# Tc00.1047053509429.100 (PITH domain-containing protein), Trypanosoma cruzi [Q4E0M0]

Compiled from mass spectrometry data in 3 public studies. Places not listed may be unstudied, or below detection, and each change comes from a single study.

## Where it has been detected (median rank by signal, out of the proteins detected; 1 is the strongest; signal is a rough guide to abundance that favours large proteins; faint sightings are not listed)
epimastigotes; #540 of 7500 (1 study)
trypomastigotes; #930 of 3400 (1 study)
cultured cells (Trypanosoma cruzi with Rattus norvegicus); #1000 of 3100 (1 study)
amastigotes; #1300 of 4700 (1 study)
cultured cells; #860 of 1900 (1 study)
cultured cells; #1300 of 2600 (2 studies)

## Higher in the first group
Trypanosoma cruzi Sylvio X10 amastigotes purified from infected H9-C2 cardiomyocyte cultures vs Trypanosoma cruzi Sylvio X10 epimastigotes from axenic culture; amastigotes vs epimastigotes: 1.5-fold (n=4)